histidine kinase (ZMO0258) in Zymomonas mobilis

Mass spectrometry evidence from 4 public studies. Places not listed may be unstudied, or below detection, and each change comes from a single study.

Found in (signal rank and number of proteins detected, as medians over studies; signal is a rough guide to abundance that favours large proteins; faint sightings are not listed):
- cultured cells [#1100 of 1700 (1 study)]

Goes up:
- cell pellets of Zymomonas mobilis ZM4 expressing Caulobacter crescentus glycosyl hydrolase GH3 | cellobiose-adapted growth vs glucose growth | 1.7× (n=3)
- Zymomonas mobilis ZM4 cells grown in rich medium with glucose | aerobic vs anaerobic growth, rich medium, growth phase | 1.7× (n=3)
- Zymomonas mobilis ZM4 cells grown in rich medium with glucose | aerobic vs anaerobic growth, rich medium, stationary phase | 1.8× (n=3)
- Zymomonas mobilis ZM4 cultures grown anaerobically | 0.3 M ethanol vs untreated minimal medium | 1.6× (n=3)
- Zymomonas mobilis ZM4 cultures grown anaerobically | 0.6 M ethanol vs untreated minimal medium | 1.8× (n=3)
- Zymomonas mobilis ZM4 cultures grown anaerobically | 0.8 M ethanol vs untreated minimal medium | 1.6× (n=3)
- Zymomonas mobilis ZM4 cultures grown anaerobically | 0.15 M isobutanol vs untreated minimal medium | 1.7× (n=4)

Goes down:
- Zymomonas mobilis ZM4 cells grown in minimal medium with glucose vs Zymomonas mobilis ZM4 cells grown in rich medium with glucose | minimal vs rich medium, anaerobic, growth phase | 1.7× (n=3)
- Zymomonas mobilis ZM4 cultures grown anaerobically | 50% hydrolysate vs minimal medium | 2.5× (n=3)
- Zymomonas mobilis ZM4 cultures grown anaerobically | 100% hydrolysate vs minimal medium | 5.6× (n=3)